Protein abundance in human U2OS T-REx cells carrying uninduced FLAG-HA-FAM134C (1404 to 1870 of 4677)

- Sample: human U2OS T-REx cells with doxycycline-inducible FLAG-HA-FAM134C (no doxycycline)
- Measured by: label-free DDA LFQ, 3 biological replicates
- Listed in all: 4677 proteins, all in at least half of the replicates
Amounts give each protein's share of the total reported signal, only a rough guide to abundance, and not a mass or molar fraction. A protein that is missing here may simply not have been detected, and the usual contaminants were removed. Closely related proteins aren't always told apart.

| Gene | Protein | Amount (ppm) |
| --- | --- | --- |
| COPG2 | Coatomer subunit gamma-2 | 80 |
| WDR5 | WD repeat-containing protein 5 | 80 |
| QNG1 | Queuosine 5'-phosphate N-glycosylase/hydrolase | 80 |
| TACO1 | Translational activator of cytochrome c oxidase 1 | 80 |
| TNKS1BP1 | 182 kDa tankyrase-1-binding protein | 80 |
| UBLCP1 | Ubiquitin-like domain-containing CTD phosphatase 1 | 80 |
| PQBP1 | Polyglutamine-binding protein 1 | 80 |
| GOLGB1 | Golgin subfamily B member 1 | 80 |
| DPY30 | Protein dpy-30 homolog | 80 |
| MTCH2 | Mitochondrial carrier homolog 2 | 80 |
| SUPT6H | Transcription elongation factor SPT6 | 79 |
| OGA | Protein O-GlcNAcase | 79 |
| TUBA1A | Tubulin alpha-1A chain | 79 |
| LBR | Delta(14)-sterol reductase LBR | 79 |
| GNAI2 | Guanine nucleotide-binding protein G(i) subunit alpha-2 | 79 |
| BPNT1 | 3'(2'),5'-bisphosphate nucleotidase 1 | 79 |
| ARL3 | ADP-ribosylation factor-like protein 3 | 79 |
| RIC8A | Chaperone Ric-8A | 79 |
| PTCD1 | Pentatricopeptide repeat-containing protein 1, mitochondrial | 79 |
| COMMD4 | COMM domain-containing protein 4 | 79 |
| EIF4A2 | Eukaryotic initiation factor 4A-II | 79 |
| CARHSP1 | Calcium-regulated heat-stable protein 1 | 79 |
| RAB21 | Ras-related protein Rab-21 | 79 |
| LUC7L3 | Luc7-like protein 3 | 78 |
| NDUFB5 | NADH dehydrogenase [ubiquinone] 1 beta subcomplex subunit 5, mitochondrial | 78 |
| HNRNPDL | Heterogeneous nuclear ribonucleoprotein D-like | 78 |
| STRN | Striatin | 78 |
| IGF2R | Cation-independent mannose-6-phosphate receptor | 78 |
| CAMK2G | Calcium/calmodulin-dependent protein kinase type II subunit gamma | 78 |
| THOP1 | Thimet oligopeptidase | 78 |
| NNT | NAD(P) transhydrogenase, mitochondrial | 78 |
| S100A6 | Protein S100-A6 | 77 |
| CDO1 | Cysteine dioxygenase type 1 | 77 |
| NUP214 | Nuclear pore complex protein Nup214 | 77 |
| CISD1 | CDGSH iron-sulfur domain-containing protein 1 | 77 |
| PCLAF | PCNA-associated factor | 77 |
| PAGE2/PAGE2B | P antigen family member 2 | 77 |
| SPCS2 | Signal peptidase complex subunit 2 | 77 |
| THUMPD1 | THUMP domain-containing protein 1 | 77 |
| NOP2 | 28S rRNA (cytosine(4447)-C(5))-methyltransferase | 77 |
| HIBCH | 3-hydroxyisobutyryl-CoA hydrolase, mitochondrial | 76 |
| SEC23B | Protein transport protein Sec23B | 76 |
| FAM114A2 | Protein FAM114A2 | 76 |
| STUB1 | E3 ubiquitin-protein ligase CHIP | 76 |
| RB1 | Retinoblastoma-associated protein | 76 |
| MYH14 | Myosin-14 | 76 |
| MAD2L1 | Mitotic spindle assembly checkpoint protein MAD2A | 76 |
| TBCE | Tubulin-specific chaperone E | 76 |
| HADH | Hydroxyacyl-coenzyme A dehydrogenase, mitochondrial | 76 |
| PACSIN2 | Protein kinase C and casein kinase substrate in neurons protein 2 | 76 |
| LANCL1 | Glutathione S-transferase LANCL1 | 76 |
| MRPS7 | Small ribosomal subunit protein uS7m | 76 |
| WBP2 | WW domain-binding protein 2 | 76 |
| SQSTM1 | Sequestosome-1 | 76 |
| GBE1 | 1,4-alpha-glucan-branching enzyme | 76 |
| CDK6 | Cyclin-dependent kinase 6 | 76 |
| RBM39 | RNA-binding protein 39 | 76 |
| LANCL2 | LanC-like protein 2 | 76 |
| CLASP1 | CLIP-associating protein 1 | 75 |
| LYPLA1 | Acyl-protein thioesterase 1 | 75 |
| SERPINB6 | Serpin B6 | 75 |
| MRPS5 | Small ribosomal subunit protein uS5m | 75 |
| RNF114 | E3 ubiquitin-protein ligase RNF114 | 75 |
| PDCL3 | Phosducin-like protein 3 | 75 |
| PSMF1 | Proteasome inhibitor PI31 subunit | 75 |
| PIN4 | Peptidyl-prolyl cis-trans isomerase NIMA-interacting 4 | 74 |
| SRRM1 | Serine/arginine repetitive matrix protein 1 | 74 |
| RAVER1 | Ribonucleoprotein PTB-binding 1 | 74 |
| SUMF2 | Inactive C-alpha-formylglycine-generating enzyme 2 | 74 |
| TRMT1 | tRNA (guanine(26)-N(2))-dimethyltransferase | 74 |
| CTBP2 | C-terminal-binding protein 2 | 74 |
| PTK2 | Focal adhesion kinase 1 | 73 |
| PREP | Prolyl endopeptidase | 73 |
| CTNNBL1 | Beta-catenin-like protein 1 | 73 |
| NUDT11 | Diphosphoinositol polyphosphate phosphohydrolase 3-beta | 73 |
| FARSA | Phenylalanine--tRNA ligase alpha subunit | 73 |
| LRRC40 | Leucine-rich repeat-containing protein 40 | 73 |
| TFG | Protein TFG | 73 |
| ATP5F1D | ATP synthase F(1) complex subunit delta, mitochondrial | 73 |
| GSDMD | Gasdermin-D | 73 |
| CTSA | Lysosomal protective protein | 73 |
| DNAAF5 | Dynein axonemal assembly factor 5 | 73 |
| UBE2R2 | Ubiquitin-conjugating enzyme E2 R2 | 73 |
| GGH | Gamma-glutamyl hydrolase | 72 |
| PRRC2C | Protein PRRC2C | 72 |
| PSME3IP1 | PSME3-interacting protein | 72 |
| L2HGDH | L-2-hydroxyglutarate dehydrogenase, mitochondrial | 72 |
| LRRC20 | Leucine-rich repeat-containing protein 20 | 72 |
| HIBADH | 3-hydroxyisobutyrate dehydrogenase, mitochondrial | 72 |
| DYNC1LI2 | Cytoplasmic dynein 1 light intermediate chain 2 | 72 |
| RAB3GAP1 | Rab3 GTPase-activating protein catalytic subunit | 72 |
| MRTO4 | mRNA turnover protein 4 homolog | 71 |
| OSBPL1A | Oxysterol-binding protein-related protein 1 | 71 |
| TSR1 | Pre-rRNA-processing protein TSR1 homolog | 71 |
| ATXN10 | Ataxin-10 | 71 |
| HBS1L | HBS1-like protein | 71 |
| DARS2 | Aspartate--tRNA ligase, mitochondrial | 71 |
| CIP2A | Protein CIP2A | 71 |
| H2AC20/H2AC18 | Histone H2A type 2-C | 71 |
| OGFOD1 | Prolyl 3-hydroxylase OGFOD1 | 71 |
| GNS | N-acetylglucosamine-6-sulfatase | 71 |
| TECR | Very-long-chain enoyl-CoA reductase | 71 |
| ATP5ME | ATP synthase F(0) complex subunit e, mitochondrial | 70 |
| ZRANB2 | Zinc finger Ran-binding domain-containing protein 2 | 70 |
| PTP4A2 | Protein tyrosine phosphatase type IVA 2 | 70 |
| UBR5 | E3 ubiquitin-protein ligase UBR5 | 70 |
| PRKAG1 | 5'-AMP-activated protein kinase subunit gamma-1 | 70 |
| ARPC5 | Actin-related protein 2/3 complex subunit 5 | 70 |
| SNRPB2 | U2 small nuclear ribonucleoprotein B'' | 70 |
| ATP1B1 | Sodium/potassium-transporting ATPase subunit beta-1 | 70 |
| DNM1 | Dynamin-1 | 70 |
| PGLS | 6-phosphogluconolactonase | 70 |
| PDPR | Pyruvate dehydrogenase phosphatase regulatory subunit, mitochondrial | 70 |
| CHMP5 | Charged multivesicular body protein 5 | 70 |
| NCKAP1 | Nck-associated protein 1 | 70 |
| ARFGAP2 | ADP-ribosylation factor GTPase-activating protein 2 | 70 |
| MRPL15 | Large ribosomal subunit protein uL15m | 70 |
| RAB18 | Ras-related protein Rab-18 | 70 |
| GLRX | Glutaredoxin-1 | 70 |
| NIPSNAP2 | Protein NipSnap homolog 2 | 70 |
| ATP5MJ | ATP synthase F(0) complex subunit j, mitochondrial | 69 |
| RBX1 | E3 ubiquitin-protein ligase RBX1 | 69 |
| SNRPE | Small nuclear ribonucleoprotein E | 69 |
| DDB2 | DNA damage-binding protein 2 | 69 |
| UBE2T | Ubiquitin-conjugating enzyme E2 T | 69 |
| MARCKSL1 | MARCKS-related protein | 69 |
| MRPL39 | Large ribosomal subunit protein mL39 | 69 |
| ATP1B3 | Sodium/potassium-transporting ATPase subunit beta-3 | 69 |
| DLGAP5 | Disks large-associated protein 5 | 69 |
| TTC1 | Tetratricopeptide repeat protein 1 | 69 |
| MRPL4 | Large ribosomal subunit protein uL4m | 68 |
| MVD | Diphosphomevalonate decarboxylase | 68 |
| RFC3 | Replication factor C subunit 3 | 68 |
| DUSP12 | Dual specificity protein phosphatase 12 | 68 |
| CYB5B | Cytochrome b5 type B | 68 |
| M6PR | Cation-dependent mannose-6-phosphate receptor | 68 |
| SRP19 | Signal recognition particle 19 kDa protein | 68 |
| PPP2R5D | Serine/threonine-protein phosphatase 2A 56 kDa regulatory subunit delta isoform | 68 |
| P3H1 | Prolyl 3-hydroxylase 1 | 68 |
| ILKAP | Integrin-linked kinase-associated serine/threonine phosphatase 2C | 68 |
| RPAP3 | RNA polymerase II-associated protein 3 | 67 |
| HNRNPAB | Heterogeneous nuclear ribonucleoprotein A/B | 67 |
| COMMD8 | COMM domain-containing protein 8 | 67 |
| ZC3H15 | Zinc finger CCCH domain-containing protein 15 | 67 |
| PRKAA1 | 5'-AMP-activated protein kinase catalytic subunit alpha-1 | 67 |
| NUP133 | Nuclear pore complex protein Nup133 | 67 |
| CDC20 | Cell division cycle protein 20 homolog | 67 |
| UBE4B | Ubiquitin conjugation factor E4 B | 67 |
| AKR7A2 | Aflatoxin B1 aldehyde reductase member 2 | 67 |
| LTN1 | E3 ubiquitin-protein ligase listerin | 67 |
| CNN1 | Calponin-1 | 67 |
| LUC7L | Putative RNA-binding protein Luc7-like 1 | 67 |
| ATL2 | Atlastin-2 | 66 |
| QDPR | Dihydropteridine reductase | 66 |
| RNF20 | E3 ubiquitin-protein ligase BRE1A | 66 |
| HNRNPC | Heterogeneous nuclear ribonucleoproteins C1/C2 | 66 |
| MRPL11 | Large ribosomal subunit protein uL11m | 66 |
| PLIN2 | Perilipin-2 | 66 |
| ERCC6L | DNA excision repair protein ERCC-6-like | 66 |
| GTF2F2 | General transcription factor IIF subunit 2 | 66 |
| ATP5IF1 | ATPase inhibitor, mitochondrial | 66 |
| MAP2K2 | Dual specificity mitogen-activated protein kinase kinase 2 | 65 |
| PDCD6 | Programmed cell death protein 6 | 65 |
| GBA1 | Lysosomal acid glucosylceramidase | 65 |
| SNRPG/SNRPGP15 | Small nuclear ribonucleoprotein G | 65 |
| U2SURP | U2 snRNP-associated SURP motif-containing protein | 65 |
| MOGS | Mannosyl-oligosaccharide glucosidase | 65 |
| H1-0 | Histone H1.0 | 65 |
| XPOT | Exportin-T | 65 |
| GAMT | Guanidinoacetate N-methyltransferase | 65 |
| NEK7 | Serine/threonine-protein kinase Nek7 | 64 |
| TTC4 | Tetratricopeptide repeat protein 4 | 64 |
| NUBP2 | Cytosolic Fe-S cluster assembly factor NUBP2 | 64 |
| ALDH6A1 | Methylmalonate-semialdehyde/malonate-semialdehyde dehydrogenase [acylating], mitochondrial | 64 |
| UBE2E1 | Ubiquitin-conjugating enzyme E2 E1 | 64 |
| CPNE1 | Copine-1 | 64 |
| GPX1 | Glutathione peroxidase 1 | 64 |
| KPNA3 | Importin subunit alpha-4 | 63 |
| NUDCD2 | NudC domain-containing protein 2 | 63 |
| EML4 | Echinoderm microtubule-associated protein-like 4 | 63 |
| GCLM | Glutamate--cysteine ligase regulatory subunit | 63 |
| IQGAP3 | Ras GTPase-activating-like protein IQGAP3 | 63 |
| RRM2B | Ribonucleoside-diphosphate reductase subunit M2 B | 63 |
| SLC4A1AP | Kanadaptin | 63 |
| PRPSAP1 | Phosphoribosyl pyrophosphate synthase-associated protein 1 | 63 |
| RAB35 | Ras-related protein Rab-35 | 63 |
| BID | BH3-interacting domain death agonist | 63 |
| PPM1F | Protein phosphatase 1F | 63 |
| TOR1AIP1 | Torsin-1A-interacting protein 1 | 63 |
| IRGQ | Immunity-related GTPase family Q protein | 63 |
| GOLPH3 | Golgi phosphoprotein 3 | 63 |
| NEDD8 | Ubiquitin-like protein NEDD8 | 63 |
| MLH1 | DNA mismatch repair protein Mlh1 | 62 |
| EIF1AX/EIF1AY | Eukaryotic translation initiation factor 1A, X-chromosomal | 62 |
| TJP2 | Tight junction protein 2 | 62 |
| TIMM50 | Mitochondrial import inner membrane translocase subunit TIM50 | 62 |
| ENOPH1 | Enolase-phosphatase E1 | 62 |
| MCCC2 | Methylcrotonoyl-CoA carboxylase beta chain, mitochondrial | 62 |
| CSRP2 | Cysteine and glycine-rich protein 2 | 62 |
| MAD1L1 | Mitotic spindle assembly checkpoint protein MAD1 | 62 |
| QRICH1 | Transcriptional regulator QRICH1 | 62 |
| MAPK8 | Mitogen-activated protein kinase 8 | 62 |
| GPX8 | Probable glutathione peroxidase 8 | 62 |
| SUPT16H | FACT complex subunit SPT16 | 62 |
| SLC25A24 | Mitochondrial adenyl nucleotide antiporter SLC25A24 | 61 |
| HNRNPR | Heterogeneous nuclear ribonucleoprotein R | 61 |
| DNAJC13 | DnaJ homolog subfamily C member 13 | 61 |
| FAHD2A | Oxaloacetate tautomerase FAHD2A, mitochondrial | 61 |
| ABHD10 | Palmitoyl-protein thioesterase ABHD10, mitochondrial | 61 |
| RMDN1 | Regulator of microtubule dynamics protein 1 | 61 |
| NIF3L1 | NIF3-like protein 1 | 60 |
| BUD31 | Protein BUD31 homolog | 60 |
| FAM114A1 | Protein NOXP20 | 60 |
| TFAM | Transcription factor A, mitochondrial | 60 |
| KNSTRN | Small kinetochore-associated protein | 60 |
| DDAH1 | N(G),N(G)-dimethylarginine dimethylaminohydrolase 1 | 60 |
| PLOD2 | Procollagen-lysine,2-oxoglutarate 5-dioxygenase 2 | 60 |
| SHMT1 | Serine hydroxymethyltransferase, cytosolic | 60 |
| COMMD2 | COMM domain-containing protein 2 | 60 |
| C11orf68 | UPF0696 protein C11orf68 | 60 |
| SFXN3 | Sideroflexin-3 | 60 |
| PGM3 | Phosphoacetylglucosamine mutase | 60 |
| NUCB1 | Nucleobindin-1 | 59 |
| CKMT1A | Creatine kinase U-type, mitochondrial | 59 |
| MYO1B | Unconventional myosin-Ib | 59 |
| SCYL1 | N-terminal kinase-like protein | 59 |
| MRPS16 | Small ribosomal subunit protein bS16m | 59 |
| SPCS3 | Signal peptidase complex subunit 3 | 59 |
| SNAP29 | Synaptosomal-associated protein 29 | 59 |
| INF2 | Inverted formin-2 | 59 |
| CFAP20 | Cilia- and flagella-associated protein 20 | 59 |
| CPA4 | Carboxypeptidase A4 | 59 |
| PTGR2 | Prostaglandin reductase 2 | 59 |
| ACSL4 | Long-chain-fatty-acid--CoA ligase 4 | 59 |
| MRPL1 | Large ribosomal subunit protein uL1m | 59 |
| RBM27 | RNA-binding protein 27 | 59 |
| FBXO22 | F-box only protein 22 | 59 |
| PCYOX1 | Prenylcysteine oxidase 1 | 58 |
| H3BN98 | 40S ribosomal protein S15a | 58 |
| YTHDF1 | YTH domain-containing family protein 1 | 58 |
| PIN1 | Peptidyl-prolyl cis-trans isomerase NIMA-interacting 1 | 58 |
| TTN | Titin | 58 |
| GYG1 | Glycogenin-1 | 58 |
| HDHD5 | Haloacid dehalogenase-like hydrolase domain-containing 5 | 58 |
| SCCPDH | Saccharopine dehydrogenase-like oxidoreductase | 58 |
| POLR2H | DNA-directed RNA polymerases I, II, and III subunit RPABC3 | 58 |
| MRPS23 | Small ribosomal subunit protein mS23 | 58 |
| NELFE | Negative elongation factor E | 58 |
| NEMF | Ribosome quality control complex subunit NEMF | 58 |
| WDHD1 | WD repeat and HMG-box DNA-binding protein 1 | 58 |
| NUP85 | Nuclear pore complex protein Nup85 | 58 |
| FKBP8 | Peptidyl-prolyl cis-trans isomerase FKBP8 | 58 |
| GCLC | Glutamate--cysteine ligase catalytic subunit | 57 |
| CRIP2 | Cysteine-rich protein 2 | 57 |
| EPS8L2 | Epidermal growth factor receptor kinase substrate 8-like protein 2 | 57 |
| MRPL37 | Large ribosomal subunit protein mL37 | 57 |
| CRK | Adapter molecule crk | 57 |
| ARMT1 | Damage-control phosphatase ARMT1 | 57 |
| PELO | Protein pelota homolog | 57 |
| EMD | Emerin | 57 |
| SEC24B | Protein transport protein Sec24B | 57 |
| TYW3 | tRNA wybutosine-synthesizing protein 3 homolog | 57 |
| TMEM43 | Transmembrane protein 43 | 57 |
| WDR70 | WD repeat-containing protein 70 | 57 |
| ETHE1 | Persulfide dioxygenase ETHE1, mitochondrial | 57 |
| FAM91A1 | Protein FAM91A1 | 57 |
| COMMD9 | COMM domain-containing protein 9 | 57 |
| TXNDC9 | Thioredoxin domain-containing protein 9 | 56 |
| HIGD1A | HIG1 domain family member 1A, mitochondrial | 56 |
| CIAO2B | Cytosolic iron-sulfur assembly component 2B | 56 |
| ADPRS | ADP-ribosylhydrolase ARH3 | 56 |
| ACTR1B | Beta-centractin | 56 |
| AP3D1 | AP-3 complex subunit delta-1 | 56 |
| SAAL1 | Protein SAAL1 | 56 |
| HS1BP3 | HCLS1-binding protein 3 | 56 |
| CEP43 | Centrosomal protein 43 | 56 |
| LSM12 | Protein LSM12 | 56 |
| TPP1 | Tripeptidyl-peptidase 1 | 56 |
| DTD1 | D-aminoacyl-tRNA deacylase 1 | 56 |
| TOM1 | Target of Myb1 membrane trafficking protein | 56 |
| HSD17B12 | Very-long-chain 3-oxoacyl-CoA reductase | 56 |
| CDK11B | Cyclin-dependent kinase 11B | 56 |
| CSTF1 | Cleavage stimulation factor subunit 1 | 55 |
| CTTNBP2NL | CTTNBP2 N-terminal-like protein | 55 |
| NIT1 | Deaminated glutathione amidase | 55 |
| TMEM109 | Voltage-gated monoatomic cation channel TMEM109 | 55 |
| TSPYL5 | Testis-specific Y-encoded-like protein 5 | 55 |
| CHMP1A | Charged multivesicular body protein 1a | 55 |
| ARAP3 | Arf-GAP with Rho-GAP domain, ANK repeat and PH domain-containing protein 3 | 55 |
| SSRP1 | FACT complex subunit SSRP1 | 55 |
| NELFA | Negative elongation factor A | 55 |
| SARNP | SAP domain-containing ribonucleoprotein | 55 |
| VPS4A | Vacuolar protein sorting-associated protein 4A | 55 |
| PSMB8 | Proteasome subunit beta type-8 | 55 |
| CRYZL1 | Quinone oxidoreductase-like protein 1 | 55 |
| OSGEP | tRNA N6-adenosine threonylcarbamoyltransferase | 54 |
| HNRNPA0 | Heterogeneous nuclear ribonucleoprotein A0 | 54 |
| AP1M1 | AP-1 complex subunit mu-1 | 54 |
| PTCD3 | Small ribosomal subunit protein mS39 | 54 |
| GTF3C3 | General transcription factor 3C polypeptide 3 | 54 |
| PARVA | Alpha-parvin | 54 |
| PDLIM1 | PDZ and LIM domain protein 1 | 54 |
| MCAM | Cell surface glycoprotein MUC18 | 54 |
| NOLC1 | Nucleolar and coiled-body phosphoprotein 1 | 54 |
| UBQLN4 | Ubiquilin-4 | 54 |
| DHCR24 | Delta(24)-sterol reductase | 54 |
| LACTB2 | Endoribonuclease LACTB2 | 54 |
| PTGR1 | Prostaglandin reductase 1 | 54 |
| CRMP1 | Dihydropyrimidinase-related protein 1 | 54 |
| PALM2AKAP2 | PALM2-AKAP2 fusion protein | 53 |
| CBS | Cystathionine beta-synthase | 53 |
| AK6 | Adenylate kinase isoenzyme 6 | 53 |
| RHOG | Rho-related GTP-binding protein RhoG | 53 |
| FXR1 | RNA-binding protein FXR1 | 53 |
| TM9SF3 | Transmembrane 9 superfamily member 3 | 53 |
| NELFCD | Negative elongation factor C/D | 53 |
| SKIC8 | Superkiller complex protein 8 | 53 |
| DDX17 | Probable ATP-dependent RNA helicase DDX17 | 53 |
| PGP | Glycerol-3-phosphate phosphatase | 53 |
| NDUFS1 | NADH-ubiquinone oxidoreductase 75 kDa subunit, mitochondrial | 53 |
| IKBIP | Inhibitor of nuclear factor kappa-B kinase-interacting protein | 53 |
| DDX47 | Probable ATP-dependent RNA helicase DDX47 | 53 |
| MRPL3 | Large ribosomal subunit protein uL3m | 53 |
| KDM3B | Lysine-specific demethylase 3B | 53 |
| GMPR2 | GMP reductase 2 | 53 |
| SRSF11 | Serine/arginine-rich splicing factor 11 | 53 |
| NDUFA4 | Cytochrome c oxidase subunit NDUFA4 | 53 |
| LZIC | Protein LZIC | 53 |
| ENY2 | Transcription and mRNA export factor ENY2 | 53 |
| PHPT1 | 14 kDa phosphohistidine phosphatase | 53 |
| MRPS2 | Small ribosomal subunit protein uS2m | 53 |
| OSBPL9 | Oxysterol-binding protein-related protein 9 | 52 |
| SNAP23 | Synaptosomal-associated protein 23 | 52 |
| EXOC1 | Exocyst complex component 1 | 52 |
| DHX30 | ATP-dependent RNA helicase DHX30 | 52 |
| PIP4K2C | Phosphatidylinositol 5-phosphate 4-kinase type-2 gamma | 52 |
| PSMD10 | 26S proteasome non-ATPase regulatory subunit 10 | 52 |
| CZIB | CXXC motif containing zinc binding protein | 52 |
| CAPG | Macrophage-capping protein | 52 |
| MLEC | Malectin | 52 |
| PYCR3 | Pyrroline-5-carboxylate reductase 3 | 52 |
| RTN3 | Reticulon-3 | 52 |
| PEF1 | Peflin | 52 |
| CTDP1 | RNA polymerase II subunit A C-terminal domain phosphatase | 52 |
| COMMD1 | COMM domain-containing protein 1 | 52 |
| PIP4K2A | Phosphatidylinositol 5-phosphate 4-kinase type-2 alpha | 52 |
| TMED9 | Transmembrane emp24 domain-containing protein 9 | 51 |
| DRAP1 | Dr1-associated corepressor | 51 |
| ISOC1 | Isochorismatase domain-containing protein 1 | 51 |
| PMS2 | Mismatch repair endonuclease PMS2 | 51 |
| PCID2 | PCI domain-containing protein 2 | 51 |
| ASPH | Aspartyl/asparaginyl beta-hydroxylase | 51 |
| POLR2E | DNA-directed RNA polymerases I, II, and III subunit RPABC1 | 51 |
| NDUFAB1 | Acyl carrier protein, mitochondrial | 51 |
| SH3GLB1 | Endophilin-B1 | 51 |
| BSG | Basigin | 51 |
| TCAF1 | TRPM8 channel-associated factor 1 | 51 |
| MRPL45 | Large ribosomal subunit protein mL45 | 51 |
| FAF1 | FAS-associated factor 1 | 51 |
| PHF5A | PHD finger-like domain-containing protein 5A | 51 |
| SEC63 | Translocation protein SEC63 homolog | 51 |
| VPS13C | Intermembrane lipid transfer protein VPS13C | 51 |
| BAX | Apoptosis regulator BAX | 50 |
| RPRD1B | Regulation of nuclear pre-mRNA domain-containing protein 1B | 50 |
| AFDN | Afadin | 50 |
| SHC1 | SHC-transforming protein 1 | 50 |
| HMMR | Hyaluronan mediated motility receptor | 50 |
| TRAF2 | TNF receptor-associated factor 2 | 50 |
| TST | Thiosulfate sulfurtransferase | 50 |
| PSPH | Phosphoserine phosphatase | 50 |
| CDC5L | Cell division cycle 5-like protein | 50 |
| RTF1 | RNA polymerase-associated protein RTF1 homolog | 50 |
| PSMG2 | Proteasome assembly chaperone 2 | 50 |
| SYAP1 | Synapse-associated protein 1 | 50 |
| METAP2 | Methionine aminopeptidase 2 | 50 |
| MAP1LC3B/MAP1LC3B2 | Microtubule-associated protein 1 light chain 3 beta | 50 |
| USP19 | Ubiquitin carboxyl-terminal hydrolase 19 | 50 |
| HNRNPA3 | Heterogeneous nuclear ribonucleoprotein A3 | 50 |
| COPS7A | COP9 signalosome complex subunit 7a | 50 |
| PSPC1 | Paraspeckle component 1 | 50 |
| NFKB1 | Nuclear factor NF-kappa-B p105 subunit | 49 |
| C12orf57 | Protein C10 | 49 |
| SF3B5 | Splicing factor 3B subunit 5 | 49 |
| ECHDC1 | Ethylmalonyl-CoA decarboxylase | 49 |
| LIMA1 | LIM domain and actin-binding protein 1 | 49 |
| MLF2 | Myeloid leukemia factor 2 | 49 |
| NUDT9 | ADP-ribose pyrophosphatase, mitochondrial | 49 |
| MRPS35 | Small ribosomal subunit protein mS35 | 49 |
| NOSIP | Nitric oxide synthase-interacting protein | 49 |
| TUBGCP2 | Gamma-tubulin complex component 2 | 49 |
| NFU1 | NFU1 iron-sulfur cluster scaffold homolog, mitochondrial | 49 |
| METAP1 | Methionine aminopeptidase 1 | 49 |
| PLOD3 | Multifunctional procollagen lysine hydroxylase and glycosyltransferase LH3 | 49 |
| FMNL1 | Formin-like protein 1 | 49 |
| PHAX | Phosphorylated adapter RNA export protein | 49 |
| AK3 | GTP:AMP phosphotransferase AK3, mitochondrial | 49 |
| PDE12 | 2',5'-phosphodiesterase 12 | 49 |
| CLTB | Clathrin light chain B | 49 |
| YRDC | Threonylcarbamoyl-AMP synthase | 48 |
| QKI | KH domain-containing RNA-binding protein QKI | 48 |
| IRF2BPL | Probable E3 ubiquitin-protein ligase IRF2BPL | 48 |
| SH3BGRL | Adapter SH3BGRL | 48 |
| VAT1L | Synaptic vesicle membrane protein VAT-1 homolog-like | 48 |
| MAP3K20 | Mitogen-activated protein kinase kinase kinase 20 | 48 |
| PICALM | Phosphatidylinositol-binding clathrin assembly protein | 48 |
| DNAJC10 | DnaJ homolog subfamily C member 10 | 48 |
| IGF2BP2 | Insulin-like growth factor 2 mRNA-binding protein 2 | 48 |
| CD151 | CD151 antigen | 48 |
| PFDN4 | Prefoldin subunit 4 | 48 |
| CUL5 | Cullin-5 | 48 |
| DHX38 | Pre-mRNA-splicing factor ATP-dependent RNA helicase PRP16 | 48 |
| RBM26 | RNA-binding protein 26 | 48 |
| DRG2 | Developmentally-regulated GTP-binding protein 2 | 48 |
| GNB1 | Guanine nucleotide-binding protein G(I)/G(S)/G(T) subunit beta-1 | 48 |
| PUM1 | Pumilio homolog 1 | 48 |
| PLXNA1 | Plexin-A1 | 48 |
| TIAL1 | Nucleolysin TIAR | 47 |
| GMPPA | Mannose-1-phosphate guanylyltransferase regulatory subunit alpha | 47 |
| GIPC1 | PDZ domain-containing protein GIPC1 | 47 |
| LSM3 | U6 snRNA-associated Sm-like protein LSm3 | 47 |
| MRPL47 | Large ribosomal subunit protein uL29m | 47 |
| AP3M1 | AP-3 complex subunit mu-1 | 47 |
| PPM1A | Protein phosphatase 1A | 47 |
| GSK3B | Glycogen synthase kinase-3 beta | 47 |
| ASPSCR1 | Tether containing UBX domain for GLUT4 | 47 |
| DHRS7 | Dehydrogenase/reductase SDR family member 7 | 47 |
| GPX4 | Phospholipid hydroperoxide glutathione peroxidase GPX4 | 47 |
| SPARC | SPARC | 47 |
| LSM5 | U6 snRNA-associated Sm-like protein LSm5 | 47 |
| UBA5 | Ubiquitin-like modifier-activating enzyme 5 | 47 |
| UBQLN2 | Ubiquilin-2 | 47 |
| ITGA6 | Integrin alpha-6 | 47 |
| POLDIP2 | Polymerase delta-interacting protein 2 | 47 |
| ACY1 | Aminoacylase-1 | 47 |
| DNAJB2 | DnaJ homolog subfamily B member 2 | 47 |
| KIF23 | Kinesin-like protein KIF23 | 47 |
| JMJD6 | Bifunctional arginine demethylase and lysyl-hydroxylase JMJD6 | 47 |
| CWC27 | Spliceosome-associated protein CWC27 homolog | 47 |
| GABARAPL2 | Gamma-aminobutyric acid receptor-associated protein-like 2 | 47 |
| NUDCD1 | NudC domain-containing protein 1 | 47 |
| ANKRD17 | Ankyrin repeat domain-containing protein 17 | 47 |
| FBXL18 | F-box/LRR-repeat protein 18 | 47 |
| ZC3HAV1 | Zinc finger CCCH-type antiviral protein 1 | 47 |
| PGRMC2 | Membrane-associated progesterone receptor component 2 | 46 |
| NUP98 | Nuclear pore complex protein Nup98-Nup96 | 46 |
| CA2 | Carbonic anhydrase 2 | 46 |
| VPS28 | Vacuolar protein sorting-associated protein 28 homolog | 46 |
| SUCLA2 | Succinate--CoA ligase [ADP-forming] subunit beta, mitochondrial | 46 |
| TRMT6 | tRNA (adenine(58)-N(1))-methyltransferase non-catalytic subunit TRM6 | 46 |
| SPC25 | Kinetochore protein Spc25 | 46 |
| TBL1XR1 | F-box-like/WD repeat-containing protein TBL1XR1 | 46 |
| POLR2C | DNA-directed RNA polymerase II subunit RPB3 | 46 |
| PRKACA | cAMP-dependent protein kinase catalytic subunit alpha | 46 |
| USP9X | Ubiquitin carboxyl-terminal hydrolase 9X | 46 |
| SH3GLB2 | Endophilin-B2 | 46 |
| ATP2B1 | Plasma membrane calcium-transporting ATPase 1 | 46 |
| TUBB2A | Tubulin beta-2A chain | 46 |
| RHOT2 | Mitochondrial Rho GTPase 2 | 46 |
| DTX3L | E3 ubiquitin-protein ligase DTX3L | 46 |
| GINS3 | DNA replication complex GINS protein PSF3 | 46 |
| TAX1BP1 | Tax1-binding protein 1 | 46 |
| ISG15 | Ubiquitin-like protein ISG15 | 46 |
| LIN7C | Protein lin-7 homolog C | 46 |
| STAM | Signal transducing adapter molecule 1 | 46 |
| ZNF207 | BUB3-interacting and GLEBS motif-containing protein ZNF207 | 46 |
| BAIAP2L1 | BAR/IMD domain-containing adapter protein 2-like 1 | 46 |
| GINS2 | DNA replication complex GINS protein PSF2 | 46 |